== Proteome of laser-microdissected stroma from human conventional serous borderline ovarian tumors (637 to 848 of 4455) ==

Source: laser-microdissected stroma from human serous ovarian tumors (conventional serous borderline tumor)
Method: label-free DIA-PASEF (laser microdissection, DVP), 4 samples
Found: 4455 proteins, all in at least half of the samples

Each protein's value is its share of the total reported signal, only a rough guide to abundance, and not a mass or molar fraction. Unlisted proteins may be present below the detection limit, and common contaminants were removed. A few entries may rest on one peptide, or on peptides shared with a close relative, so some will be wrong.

Gene	Abundance (%)	Detected in
RPLP2	0.019	4/4
RPL13A	0.019	4/4
ISOC1	0.019	4/4
C7	0.019	4/4
HMGN1	0.019	4/4
DDB1	0.019	4/4
CPNE1	0.019	4/4
KPNB1	0.019	4/4
DES	0.019	4/4
FAM98B	0.019	4/4
GSTP1	0.019	4/4
MAPRE1	0.019	4/4
PGM5	0.019	4/4
RAB5C	0.019	4/4
TUBB4B	0.019	4/4
HMGA1	0.019	4/4
SEC23A	0.019	4/4
PYGB	0.019	4/4
PLIN3	0.019	4/4
GET3	0.019	4/4
ALYREF	0.019	4/4
UGP2	0.018	4/4
RTCB	0.018	4/4
EIF2S1	0.018	4/4
DAD1	0.018	4/4
HBD	0.018	4/4
DNM2	0.018	4/4
PSMD5	0.018	4/4
LAMP1	0.018	4/4
CDC42	0.018	4/4
PTGIS	0.018	4/4
RHOG	0.018	4/4
KCNK18	0.018	4/4
SERPINB6	0.018	4/4
PAFAH1B2	0.018	4/4
RSL1D1	0.018	4/4
PDCD4	0.018	4/4
SERPINF1	0.018	4/4
SSB	0.018	4/4
ARCN1	0.018	4/4
C1QA	0.018	4/4
GSTM3	0.018	4/4
FKBP3	0.018	4/4
VASP	0.018	4/4
DECR1	0.018	4/4
PSMB4	0.018	4/4
CBR3	0.018	4/4
NDUFC2	0.018	4/4
ACTR2	0.018	4/4
FBLN1	0.018	4/4
RHOA	0.018	4/4
TPSB2/TPSAB1	0.018	3/4
RPL11	0.018	4/4
RPL28	0.018	4/4
CPXM1	0.018	4/4
VDAC1	0.018	4/4
DCTN2	0.018	4/4
PRPF19	0.017	4/4
TIA1	0.017	4/4
PSMC5	0.017	4/4
ARPC1B	0.017	4/4
FMR1	0.017	4/4
NAP1L4	0.017	4/4
MYO1C	0.017	4/4
SARNP	0.017	4/4
CTSC	0.017	4/4
ARHGAP22	0.017	4/4
PSMA3	0.017	4/4
SYNCRIP	0.017	4/4
EHD2	0.017	4/4
ANXA11	0.017	4/4
HSDL2	0.017	4/4
GNA11	0.017	4/4
ITGB1	0.017	4/4
IFT70B	0.017	4/4
NUP93	0.017	4/4
RARS1	0.017	4/4
TMPO	0.017	4/4
FBLIM1	0.017	4/4
CAT	0.017	4/4
ANXA4	0.017	4/4
EZR	0.017	4/4
CYFIP1	0.017	4/4
ATP6V1B2	0.017	4/4
SSR1	0.017	4/4
SRP14	0.017	4/4
ERGIC1	0.017	4/4
CCT7	0.017	4/4
CASP8	0.017	3/4
CTBP1	0.017	4/4
EIF3E	0.017	4/4
MAP4	0.017	4/4
CRTAP	0.017	4/4
CAPNS1	0.017	4/4
LRG1	0.017	4/4
IGHV3-72	0.017	4/4
RNPEP	0.017	4/4
NID1	0.017	4/4
NUMA1	0.017	4/4
BEST1	0.017	4/4
CD14	0.017	4/4
PGAM1	0.017	4/4
PALLD	0.017	4/4
RAB8B	0.017	4/4
EIF4A2	0.017	4/4
SNX3	0.017	4/4
PPP2CB	0.016	4/4
COX4I1	0.016	4/4
IDH2	0.016	4/4
APOC1	0.016	4/4
SERBP1	0.016	4/4
TMEM43	0.016	4/4
PARP1	0.016	4/4
LAP3	0.016	4/4
ACAT1	0.016	4/4
WDR87	0.016	4/4
CPVL	0.016	4/4
SRM	0.016	4/4
UBA2	0.016	4/4
RUVBL1	0.016	4/4
RPL9	0.016	4/4
PDLIM7	0.016	4/4
COPB1	0.016	4/4
UCHL1	0.016	4/4
ZFYVE27	0.016	4/4
LYPLA1	0.016	4/4
AGT	0.016	4/4
NDUFA10	0.016	4/4
ISYNA1	0.016	4/4
SEC31A	0.016	4/4
AKAP17A	0.016	4/4
H1-10	0.016	4/4
RAB15	0.016	4/4
MXRA7	0.016	4/4
PDHA1	0.016	4/4
NANS	0.015	4/4
ARHGAP1	0.015	4/4
MBNL1	0.015	4/4
PSMD14	0.015	4/4
TARS1	0.015	4/4
DNAJB11	0.015	4/4
PSMC3	0.015	4/4
MYL9	0.015	4/4
IMMT	0.015	4/4
CPNE3	0.015	4/4
DHX15	0.015	4/4
IGHG4	0.015	4/4
HLA-DRB1	0.015	4/4
CTSZ	0.015	4/4
UBE2V2	0.015	4/4
NASP	0.015	4/4
GPX3	0.015	4/4
LRRC59	0.015	4/4
STAT3	0.015	4/4
HEXA	0.015	4/4
RBM14	0.015	4/4
ME1	0.015	4/4
GLUD1	0.015	4/4
PSMA7	0.015	4/4
SUMO1P1/SUMO1	0.015	4/4
CAPN2	0.015	4/4
LIN7C	0.015	4/4
CPSF6	0.015	4/4
PSMC4	0.015	4/4
F2	0.015	4/4
BCAP31	0.015	4/4
ECHS1	0.015	4/4
AP2B1	0.015	4/4
G6PD	0.015	4/4
SEC11A	0.015	4/4
SF3B6	0.015	4/4
ISLR	0.015	4/4
PTK7	0.015	4/4
CLTA	0.015	4/4
DCPS	0.014	4/4
RAB6A	0.014	4/4
DKC1	0.014	4/4
RPL21	0.014	4/4
MLEC	0.014	4/4
MYADM	0.014	4/4
UQCRFS1	0.014	4/4
PDCD6IP	0.014	4/4
RPS10	0.014	4/4
OLA1	0.014	4/4
DLAT	0.014	4/4
C8G	0.014	4/4
ATP1B1	0.014	4/4
NDUFS1	0.014	4/4
GART	0.014	4/4
BLVRA	0.014	4/4
EIF3A	0.014	4/4
PHPT1	0.014	4/4
GLOD4	0.014	4/4
IGLV2-8	0.014	4/4
PSMD2	0.014	4/4
NSF	0.014	4/4
HLA-B	0.014	4/4
TXNRD1	0.014	4/4
TWF1	0.014	4/4
THRAP3	0.014	4/4
TPD52L2	0.014	4/4
CTHRC1	0.014	4/4
SARS1	0.014	4/4
CTNND1	0.014	4/4
MPO	0.014	4/4
SNX2	0.014	4/4
G3BP1	0.014	4/4
YKT6	0.014	4/4
NDUFA13	0.014	4/4
U2AF2	0.014	4/4
ATP5MG	0.014	4/4
IARS1	0.014	4/4